Equus caballus FARS2 (phenylalanyl-tRNA synthetase 2, mitochondrial)

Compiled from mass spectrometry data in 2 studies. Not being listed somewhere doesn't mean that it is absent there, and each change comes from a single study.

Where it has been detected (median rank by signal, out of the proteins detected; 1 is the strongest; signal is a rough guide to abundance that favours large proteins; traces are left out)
  right atrium — no. 1800 of 3900 (2 studies, 1300 to 2400)
  left ventricle — no. 1900 of 3600 (2 studies, 1300 to 2600)
  left atrium — no. 2000 of 3800 (2 studies, 1400 to 2600)
  right ventricle — no. 2500 of 4600 (1 study)